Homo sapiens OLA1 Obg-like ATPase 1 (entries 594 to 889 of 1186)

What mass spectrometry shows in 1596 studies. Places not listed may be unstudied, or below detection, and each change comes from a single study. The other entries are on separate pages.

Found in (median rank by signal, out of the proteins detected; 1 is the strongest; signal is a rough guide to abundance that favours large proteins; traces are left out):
• intermediate monocytes [#800 of 4100 (1 study)]
• activated CD4+ T cells [#730 of 3400 (1 study)]
• WI-38 cells [#630 of 2500 (1 study)]
• bone marrow [#780 of 3800 (2 studies, 760 to 800)]
• colon [#830 of 4300 (9 studies, middle half 720 to 960)]
• pelvis [#930 of 5400 (1 study)]
• adrenal medulla [#620 of 2400 (1 study)]
• HCT-15 cells [#970 of 5900 (2 studies, 210 to 1700)]
• adipocytes [#780 of 3700 (2 studies, 560 to 990)]
• imBMEP-A cells [#750 of 3500 (1 study)]
• MD55A3 cells [#1100 of 7700 (1 study)]
• aortic valve [#790 of 3800 (1 study)]
• infected red blood cells (Plasmodium falciparum with Homo sapiens) [#560 of 1900 (1 study)]
• memory T cells [#960 of 5500 (1 study)]
• iPSC-derived cardiomyocytes [#880 of 4600 (8 studies, middle half 560 to 1100)]
• bile [#580 of 2000 (2 studies, 430 to 740)]
• mesenchymal stem cells [#900 of 4800 (4 studies, 450 to 1700)]
• aortic smooth muscle cells [#940 of 5300 (1 study)]
• skin-derived mast cells [#830 of 4100 (1 study)]
• liver spheroids [#790 of 3600 (2 studies, 760 to 810)]
• tumor interstitial fluid [#480 of 1400 (2 studies, 350 to 610)]
• pancreatic ductal adenocarcinoma cells [#500 of 1400 (1 study)]
• H1688 cells [#610 of 2200 (1 study)]
• prefrontal cortex [#530 of 1600 (3 studies, 400 to 690)]
• high-grade glioma [#770 of 3500 (2 studies, 730 to 810)]
• 3D intestinal model [#430 of 1100 (1 study)]
• DKFZ-BT40 cells [#990 of 5600 (1 study)]
• glomeruli [#820 of 3800 (2 studies, 640 to 990)]
• meningioma [#530 of 1600 (2 studies, 420 to 630)]
• CD4+ CAR-T cells [#940 of 5100 (1 study)]
• Flp-In T-REx 293 cells [#1200 of 8300 (1 study)]
• pancreatic tumor [#940 of 5100 (4 studies, 690 to 1100)]
• SU.86.86 cells [#1200 of 7900 (1 study)]
• T cells [#810 of 3700 (7 studies, 430 to 1000)]
• lung [#850 of 4000 (8 studies, middle half 810 to 1000)]
• QH cells [#790 of 3500 (1 study)]
• jejunal enterocytes [#1000 of 6200 (1 study)]
• SK-N-BE(2)-C cells [#920 of 4700 (1 study)]
• ReN-derived astrocytes [#640 of 2300 (1 study)]
• myotubes [#670 of 2500 (3 studies, 450 to 1300)]
• lens [#400 of 880 (2 studies, 310 to 480)]
• naive T cells [#990 of 5400 (1 study)]
• blood neutrophils [#790 of 3500 (10 studies, middle half 680 to 1100)]
• myoblasts (Homo sapiens with Zika virus) [#780 of 3300 (1 study)]
• HCC827 cells [#910 of 4500 (2 studies, 270 to 1500)]
• colon mucosa [#830 of 3700 (4 studies, 790 to 1000)]
• paraganglioma [#800 of 3500 (1 study)]
• CD34+ bone marrow cells [#870 of 4100 (1 study)]
• CD8+ T cell clones [#730 of 2800 (1 study)]
• epithelial cells [#730 of 2900 (1 study)]
• hematopoietic stem cells [#810 of 3500 (1 study)]
• ventricular zone [#700 of 2600 (1 study)]
• synovial fibroblasts [#880 of 4100 (2 studies, 370 to 1400)]
• brown adipocytes [#760 of 3100 (1 study)]
• lateral ganglionic eminence [#380 of 770 (1 study)]
• CD4+ T cells [#1000 of 5200 (4 studies, 760 to 2400)]
• CD4+CCR6+ T cells [#980 of 5000 (1 study)]
• CHME3 cells [#850 of 3800 (1 study)]
• articular chondrocytes [#1200 of 7200 (1 study)]
• thyroid gland [#890 of 4100 (2 studies, 780 to 1000)]
• BT12 cells [#680 of 2400 (1 study)]
• iPSC-derived endothelial cells [#1100 of 6700 (1 study)]
• primary hepatocytes [#980 of 4900 (3 studies, 920 to 1000)]
• IMR-32 cells [#790 of 3200 (1 study)]
• cardiac organoids [#1000 of 5200 (2 studies, 960 to 1100)]
• astrocytes [#890 of 4000 (3 studies, 790 to 1300)]
• oral squamous cell carcinoma [#950 of 4600 (1 study)]
• MDA-MB-435 cells [#630 of 2000 (1 study)]
• subcutaneous adipose tissue [#880 of 3900 (3 studies, 720 to 1100)]
• patient-derived glioblastoma cells [#900 of 4100 (1 study)]
• meibomian gland carcinoma cells [#870 of 3800 (1 study)]
• stratum corneum [#850 of 3500 (1 study)]
• muscle-tendon tissue [#780 of 3000 (1 study)]
• HEK293A cells [#950 of 4400 (1 study)]
• brain [#960 of 4500 (4 studies, 610 to 1300)]
• skull [#930 of 4200 (2 studies, 930 to 940)]
• heart [#760 of 2800 (5 studies, 510 to 1500)]
• monocytes (Homo sapiens with Zika virus) [#770 of 2800 (1 study)]
• skull bone marrow [#960 of 4300 (1 study)]
• cartilage chondrocytes [#810 of 3100 (1 study)]
• bone marrow stromal stem cells [#880 of 3700 (1 study)]
• iPSC-derived macrophages [#980 of 4500 (4 studies, 700 to 2400)]
• Huh7 cells (Homo sapiens with Zika virus) [#620 of 1800 (1 study)]
• BE(2)-C cells [#1100 of 5400 (2 studies, 900 to 1300)]
• iPSC-derived cardioids [#990 of 4600 (1 study)]
• 22Rv1 cells [#1000 of 5100 (9 studies, middle half 810 to 1300)]
• intervertebral disc (Homo sapiens with Mycobacterium tuberculosis) [#550 of 1400 (1 study)]
• hepatic stellate cells [#1200 of 6400 (1 study)]
• iris [#780 of 2800 (1 study)]
• liver microtissues [#540 of 1300 (1 study)]
• thoracic aorta [#1200 of 6800 (1 study)]
• rectal cancer [#930 of 4000 (1 study)]
• SK-N-SH cells (Homo sapiens with Japanese encephalitis virus) [#840 of 3200 (1 study)]
• nasal mucosa [#930 of 4000 (1 study)]
• meninges [#780 of 2800 (2 studies, 640 to 910)]
• kidney tubulointerstitium [#1200 of 6800 (1 study)]
• induced regulatory T cells [#880 of 3500 (1 study)]
• pancreatic tumor epithelium [#840 of 3200 (1 study)]
• transplanted colon organoids [#1000 of 4700 (1 study)]
• HGEK-16 gingival keratinocytes (Homo sapiens with Aggregatibacter actinomycetemcomitans) [#860 of 3300 (1 study)]
• skeletal muscle fibers [#700 of 2200 (7 studies, 370 to 1000)]
• bone marrow plasma cells [#1100 of 4900 (2 studies, 890 to 1200)]
• occipital cortex [#930 of 3800 (1 study)]
• carotid artery [#700 of 2200 (1 study)]
• colon goblet cells [#1200 of 6800 (1 study)]
• germinal vesicle oocytes [#1200 of 6000 (1 study)]
• infrarenal aorta [#730 of 2300 (1 study)]
• occipital artery [#980 of 4200 (1 study)]
• iPSC-derived podocytes [#890 of 3400 (1 study)]
• NCM460 cells [#560 of 1300 (1 study)]
• entorhinal cortex [#1100 of 4800 (1 study)]
• prostate [#770 of 2500 (3 studies, 480 to 1700)]
• medial ganglionic eminence [#420 of 760 (1 study)]
• uterine fluid [#760 of 2400 (1 study)]
• NCI-H292 cells [#690 of 2000 (1 study)]
• monocytes [#830 of 2900 (4 studies, 560 to 1100)]
• naive pluripotent stem cells [#1000 of 4300 (1 study)]
• mature monocyte-derived dendritic cells (Homo sapiens with human herpesvirus 1) [#950 of 3800 (1 study)]
• astrocytes (Homo sapiens with Severe acute respiratory syndrome coronavirus 2) [#1200 of 5600 (1 study)]
• SK-N-SH cells (Homo sapiens with West Nile virus) [#880 of 3200 (1 study)]
• peripheral blood AML blasts [#1200 of 5500 (1 study)]
• skin [#910 of 3400 (11 studies, middle half 690 to 1100)]
• A375R cells [#1200 of 5600 (1 study)]
• blastocyst [#1200 of 5800 (1 study)]
• HepaRG cells [#750 of 2200 (3 studies, 700 to 840)]
• monocyte-derived mature dendritic cells (Homo sapiens with Human alphaherpesvirus 1) [#1000 of 3900 (1 study)]
• CuFi-5 cells [#970 of 3700 (1 study)]
• vertebra bone marrow [#1200 of 5400 (1 study)]
• gastric tumor stroma [#630 of 1500 (1 study)]
• breast cell lines [#780 of 2300 (1 study)]
• differentiated neurons [#910 of 3200 (1 study)]
• surgical drain fluid [#660 of 1700 (1 study)]
• sputum [#760 of 2200 (2 studies, 720 to 790)]
• monocyte-derived mature dendritic cells [#1000 of 3900 (1 study)]
• OMM2.5 cells [#940 of 3400 (1 study)]
• HGEK-16 gingival keratinocytes (Homo sapiens with Aggregatibacter aphrophilus with Aggregatibacter actinomycetemcomitans) [#940 of 3300 (1 study)]
• breast [#770 of 2300 (6 studies, 600 to 1100)]
• 2-cell embryo [#1300 of 6100 (1 study)]
• esophagus [#860 of 2800 (6 studies, 480 to 980)]
• gastric tumor tissue immune cells [#660 of 1600 (1 study)]
• CD8+ T cells [#840 of 2600 (3 studies, 270 to 1000)]
• thymus [#910 of 3100 (1 study)]
• hTERT-BJ-5ta fibroblasts [#790 of 2300 (1 study)]
• tonsil [#1200 of 5000 (1 study)]
• SK-N-SH cells [#950 of 3300 (1 study)]
• liver [#1100 of 4700 (20 studies, middle half 970 to 1400)]
• HCA2 fibroblasts [#740 of 2000 (1 study)]
• mature monocyte-derived dendritic cells [#1000 of 3800 (1 study)]
• cardiac fibroblasts [#950 of 3200 (2 studies, 720 to 1200)]
• brainstem organoids [#920 of 3000 (1 study)]
• sonicate fluid [#730 of 1900 (2 studies, 590 to 860)]
• drain fluid [#640 of 1500 (1 study)]
• colorectal adenoma [#1200 of 5200 (2 studies, 1100 to 1300)]
• upper respiratory tract swabs (Homo sapiens with Severe acute respiratory syndrome coronavirus 2) [#580 of 1200 (1 study)]
• conventional CD4+ T cells [#920 of 3000 (1 study)]
• tumor-associated macrophages [#1200 of 4700 (2 studies, 840 to 1500)]
• cardiac microtissue [#970 of 3300 (1 study)]
• maternal-fetal contact region [#590 of 1200 (1 study)]
• D283 Med cells [#1700 of 9600 (1 study)]
• skeletal muscle myotubes [#990 of 3400 (2 studies, 840 to 1200)]
• skin dermal-epidermal junction [#520 of 920 (1 study)]
• NLF cells [#1000 of 3600 (1 study)]
• CD3+ T cells [#950 of 3100 (1 study)]
• neutrophils [#920 of 2900 (5 studies, 260 to 1200)]
• OSU-CLL cells [#500 of 840 (1 study)]
• HK-2 cells [#1200 of 4600 (2 studies, 1000 to 1300)]
• Huh7 cells (Homo sapiens with Poliovirus) [#730 of 1800 (1 study)]
• HGEK-16 gingival keratinocytes (Homo sapiens with Aggregatibacter aphrophilus) [#990 of 3300 (1 study)]
• regulatory T cells [#960 of 3100 (1 study)]
• hepatocytes [#1000 of 3500 (7 studies, 490 to 2100)]
• DKFZ-BT66 cells [#1300 of 5700 (1 study)]
• trophectoderm stem cells [#950 of 3000 (1 study)]
• AML blasts [#1300 of 5800 (2 studies, 1100 to 1600)]
• lung tumor [#1200 of 4700 (5 studies, 550 to 1800)]
• skin mast cells [#950 of 2900 (1 study)]
• monocyte-derived macrophages [#1200 of 4300 (9 studies, middle half 710 to 1500)]
• pancreatic stroma [#790 of 2000 (1 study)]
• spinal cord [#500 of 820 (1 study)]
• epidermis [#760 of 1900 (3 studies, 680 to 760)]
• HGEK-16 gingival keratinocytes [#980 of 3100 (1 study)]
• alveolar type 2 epithelial cells [#900 of 2600 (1 study)]
• type 1 skeletal muscle fibers [#770 of 1900 (1 study)]
• menstrual blood-derived mesenchymal stem cells [#630 of 1300 (1 study)]
• adipose-derived stem cells [#980 of 3100 (1 study)]
• astrocytes (Homo sapiens with Human immunodeficiency virus 1 with Severe acute respiratory syndrome coronavirus 2) [#1300 of 5600 (1 study)]
• mature monocyte-derived dendritic cells (Homo sapiens with human herpesvirus 2) [#1100 of 3800 (1 study)]
• amnion [#820 of 2100 (1 study)]
• adrenal gland [#1400 of 6300 (3 studies, 1000 to 1600)]
• left ventricle myocardium [#940 of 2700 (2 studies, 380 to 1500)]
• HSC-6 cells [#1000 of 3200 (1 study)]
• subplate [#520 of 830 (1 study)]
• monocyte-derived mature dendritic cells (Homo sapiens with Human alphaherpesvirus 2) [#1100 of 3900 (1 study)]
• dorsal subventricular zone [#500 of 770 (1 study)]
• valve interstitial cells [#1600 of 7600 (1 study)]
• H1944 cells [#930 of 2700 (1 study)]
• colon submucosa/wall [#1000 of 3000 (1 study)]
• monocyte-derived dendritic cells [#840 of 2100 (1 study)]
• ileum [#1100 of 3500 (1 study)]
• circulating osteoprogenitor cells [#980 of 2900 (1 study)]
• kidney organoids [#1100 of 3800 (2 studies, 1100 to 1200)]
• temporal artery [#1200 of 4200 (1 study)]
• striatum [#530 of 840 (1 study)]
• gingiva [#700 of 1400 (1 study)]
• SF188 cells [#980 of 2800 (1 study)]
• honeycomb cyst airway [#1100 of 3500 (1 study)]
• olfactory mucosa [#1100 of 3300 (1 study)]
• frontal lobe [#1000 of 3000 (1 study)]
• embryo [#650 of 1200 (1 study)]
• HSMM-C3 cells [#1200 of 4100 (1 study)]
• kidney cortex [#1100 of 3100 (3 studies, 460 to 1600)]
• lymph node [#850 of 2000 (1 study)]
• H1975 cells [#1000 of 3000 (1 study)]
• NBL-S cells [#1200 of 3900 (1 study)]
• placental villi (Homo sapiens with Zika virus) [#1100 of 3200 (1 study)]
• differentiated SH-SY5Y cells [#710 of 1300 (1 study)]
• fibroblasts (Homo sapiens with Human betaherpesvirus 5) [#1600 of 6900 (1 study)]
• visceral adipose tissue [#920 of 2300 (3 studies, 900 to 1100)]
• parietal cortex [#1200 of 3700 (1 study)]
• femoral artery [#1200 of 3600 (1 study)]
• kidney [#1100 of 3000 (9 studies, middle half 770 to 1100)]
• sperm [#1300 of 4500 (6 studies, 1000 to 2000)]
• ocular surface [#790 of 1600 (1 study)]
• pancreatic tumor stroma [#870 of 1900 (1 study)]
• B cells [#1100 of 2900 (3 studies, 1000 to 1700)]
• trigeminal ganglion [#960 of 2300 (1 study)]
• placental villi [#1100 of 3200 (1 study)]
• hepatocyte spheroids [#1100 of 3200 (3 studies, 500 to 1200)]
• adipose tissue mast cells [#1100 of 3000 (1 study)]
• saliva [#710 of 1200 (1 study)]
• lymph node perfusate [#790 of 1500 (1 study)]
• tear fluid and conjunctival cells [#680 of 1100 (1 study)]
• KYSE-270 cells [#1900 of 8300 (1 study)]
• SiHa cells [#790 of 1400 (1 study)]
• BPH1 cells [#840 of 1600 (1 study)]
• endometrial organoids [#680 of 1100 (1 study)]
• blood serum [#770 of 1300 (1 study)]
• craniopharyngioma [#1300 of 3600 (1 study)]
• carotid atherosclerotic plaque [#1200 of 3000 (2 studies, 870 to 1500)]
• metastatic tumor [#1000 of 2100 (1 study)]
• thyroid [#980 of 1900 (3 studies, 930 to 1200)]
• left atrial appendage [#1000 of 2200 (1 study)]
• proximal tubular epithelial cells [#1800 of 6400 (1 study)]
• HFF cells infected with parasites (Toxoplasma gondii with Homo sapiens) [#1400 of 4000 (1 study)]
• OV231 cells [#2000 of 7200 (1 study)]
• air-liquid interface bronchial epithelial cultures (Homo sapiens with Rhinovirus C) [#1000 of 1900 (1 study)]
• 1411H cells [#1100 of 2100 (1 study)]
• right atrial appendage [#1500 of 3900 (1 study)]
• OMM2.3 cells [#1300 of 3300 (1 study)]
• spleen [#1300 of 3200 (1 study)]
• ascending colon [#1100 of 2300 (1 study)]
• dermal interstitial fluid [#850 of 1300 (1 study)]
• Huh7 cells (Homo sapiens with Dengue virus) [#1000 of 1800 (1 study)]
• fibroblastic foci [#1200 of 2700 (1 study)]
• oral squamous cell carcinoma tissue [#990 of 1700 (1 study)]
• umbilical cord blood [#1100 of 2200 (1 study)]
• nasal secretions [#910 of 1400 (1 study)]
• placenta [#1100 of 2100 (2 studies, 740 to 1500)]
• duodenum [#980 of 1500 (1 study)]
• glomerulus [#1100 of 1900 (3 studies, 840 to 1100)]
• outer annulus fibrosus [#1000 of 1500 (1 study)]
• semen [#1100 of 1800 (1 study)]
• melanoma tumor [#1400 of 2700 (1 study)]
• distal colon [#1100 of 1600 (1 study)]
• amniotic fluid cells [#1400 of 2700 (1 study)]
• appendix [#1200 of 2000 (1 study)]
• small airway [#1400 of 2600 (1 study)]
• HFE145 cells [#1400 of 2400 (1 study)]
• SW1710 cells [#1500 of 2500 (1 study)]
• macrophages [#1800 of 3600 (2 studies, 1500 to 2100)]
• epithelium overlying fibroblastic foci [#1500 of 2500 (1 study)]
• N/TERT-1 keratinocytes [#2500 of 6900 (1 study)]
• RMG-1 cells [#1500 of 2500 (1 study)]
• ovary [#1800 of 3600 (2 studies, 1300 to 2400)]
• VM-Cub-1 cells [#1500 of 2400 (1 study)]
• NUGC-4 cells [#1600 of 2300 (1 study)]
• MKN45 cells [#1600 of 2400 (1 study)]
• intracellular in epithelial cells (Pseudomonas aeruginosa with Homo sapiens) [#2200 of 4200 (1 study)]
• induced hepatocytes [#2600 of 5900 (1 study)]
• anus [#1700 of 2600 (1 study)]
• SCC-25 cells [#2000 of 3300 (1 study)]
• hippocampal graft (Homo sapiens with Mus musculus) [#3100 of 7600 (1 study)]
• mammary xenograft tumor (Homo sapiens with Mus musculus) [#3300 of 8100 (1 study)]
• PEO1 cells [#2900 of 6300 (1 study)]
• bile duct [#2700 of 4600 (1 study)]

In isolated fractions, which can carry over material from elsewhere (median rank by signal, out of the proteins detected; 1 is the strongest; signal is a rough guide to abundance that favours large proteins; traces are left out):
• HEK293 cells, exported nanoparticle-condensate complexes [#79 of 2500 (1 study)]
• fibroblasts, cytosol [#130 of 6100 (1 study)]
• fibroblasts, cytosol (Homo sapiens with Murine respirovirus) [#140 of 5900 (1 study)]
• MIA PaCa-2 cells, soluble fraction [#92 of 2000 (1 study)]
• LS1034 cells, culture medium [#200 of 5700 (1 study)]
• THP-1 cells, culture medium [#120 of 2000 (1 study)]
• MHCC97L cells, extracellular vesicles [#110 of 1500 (1 study)]
• HEK293F cells, cytoplasm [#220 of 5700 (1 study)]
• U937 cells, culture medium [#140 of 2100 (1 study)]
• HEK293 cells, soluble fraction [#240 of 4300 (1 study)]
• SW480 cells, culture medium [#220 of 3700 (2 studies, 200 to 240)]
• spinal cord, synaptoneurosomes [#270 of 5500 (1 study)]